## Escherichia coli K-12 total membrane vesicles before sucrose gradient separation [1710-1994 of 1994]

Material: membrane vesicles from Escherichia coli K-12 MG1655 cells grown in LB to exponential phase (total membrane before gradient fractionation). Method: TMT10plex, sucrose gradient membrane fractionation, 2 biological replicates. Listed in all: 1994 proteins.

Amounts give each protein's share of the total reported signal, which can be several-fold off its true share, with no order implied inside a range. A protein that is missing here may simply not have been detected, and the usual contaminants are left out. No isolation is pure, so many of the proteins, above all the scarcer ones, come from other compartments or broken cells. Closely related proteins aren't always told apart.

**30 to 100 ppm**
arnC: annotated in: cell inner membrane; astC; clpP: annotated in: cytoplasm; cysQ: annotated in: cell inner membrane; dcm; dcuR: annotated in: cytoplasm; diaA; dusB; epmB; fadA: annotated in: cytoplasm; fepB: annotated in: periplasm; fepD: annotated in: cell inner membrane; fklB: annotated in: cytoplasm and periplasm; gabD; gabT; gadE; garL; gdhA; gluQ; greA; hemB; hmp: annotated in: cytoplasm; hslR.
ilvY: annotated in: cytoplasm; lpxP: annotated in: cell inner membrane; menC; mltF: annotated in: cell outer membrane; mtfA: annotated in: cytoplasm; mtlD; nanY; napG: annotated in: periplasm; nfuA; nikD: annotated in: cell inner membrane; P0972_RN3; pepT: annotated in: cytoplasm; plsY: annotated in: cell inner membrane; pnuC: annotated in: cell inner membrane; potD: annotated in: periplasm; potG: annotated in: cell inner membrane; rclB: annotated in: periplasm; recT; rimK; ruvA: annotated in: cytoplasm; sgcC: annotated in: cell inner membrane; smrB; tatC: annotated in: cell inner membrane.
tdcF; tilS: annotated in: cytoplasm; trmB; trpA; truA; truD; trxB: annotated in: cytoplasm; tsaE: annotated in: cytoplasm; tus: annotated in: cytoplasm; ubiH: annotated in: cytoplasm; uxuA; wecH: annotated in: cell inner membrane; xthA; yagF; yagG: annotated in: cell inner membrane; ybhM: annotated in: cell membrane; ybjN; yceM; ycfH; yddA: annotated in: cell inner membrane; ydeE: annotated in: cell inner membrane; ydeM; ydgK: annotated in: cell inner membrane.
yeeR: annotated in: cell inner membrane; yehX; yffS; yfgG: annotated in: cell inner membrane; ygcG: annotated in: cell membrane; ygcN; yigB; yigI: annotated in: cytoplasm; yigL; yihG: annotated in: cell inner membrane; yihN: annotated in: cell inner membrane; yjhI; yjjP: annotated in: cell inner membrane; ynjF: annotated in: cell inner membrane; yohF.

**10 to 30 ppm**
abpB; acrE; aegA; ais; anmK; apaG; aphA; araE; araJ; argA; argE; argI; arsB; asd; azoR; bcsA; bglA; bglH; bioH.
cho; cohE; cpdB; cusA; cysU; cysW; dacD; decR; deoR; dgcT; dgt; dmlA; dosC; dsdC; edd; eptA; fimC; fimD; fldA.
folX; galR; galS; gatB; ghrA; ghrB; glaH; glcB; glcC; glnE; gloC; gmk; gppA; gpsA; greB; gshB; gudP; gutQ; hcp.
hha; hipA; hisF; hisH; hybE; iclR; idnO; insG; intF; ispU; katE; kdsD; kefF; lgoR; lspA; mak; malI; mazG; mdoD.
mdtG; mdtL; melB; metF; metR; mmuP; mobA; modE; msrQ; mutY; narP; nfsB; nhaR; nimT; nnr; nrfD; nudB; nudC; nudK.
nudL; osmC; pdeL; pfkB; pgaA; pgaB; pgrR; pitB; ppiA; prkB; psuT; ptsA; purR; puuA; puuP; pxpC; qorA; qseB; rarD.
rdsA; relE; rfaH; ribC; rimL; rlmA; rnhA; rpiR; rpmI; rpoH; sbcD; selU; setB; smrA; srlR; sufD; talA; tdk; tehA.
thiM; thiP; trg; trpC; tsuA; ulaD; ulaR; ushA; xerD; xylH; xylR; yaaA; yafJ; yaiI; ybaB; ybaE; ybeL; ybhL; ybiB.
ycbX; ycgB; yciT; ydhV; yeaD; yecR; yegS; yehS; yfiL; ygfA; yghU; ygiW; yhbE; yibT; yidD; yieP; yiiG; yjeH; yjiR.
ynjI; yoaA; ypeA; ypfH; ypfN; yqeC.

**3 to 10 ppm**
casC; cheA; chiP; dhaR; exoX; fdhF; fhlA; ftnB; ilvD; motB; msrA; ogt; pepP; purF.
scpB; yafP; yecM; yeiQ; yfiC; yhhS; yjeJ; yjjW.

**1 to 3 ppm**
dusC; recB.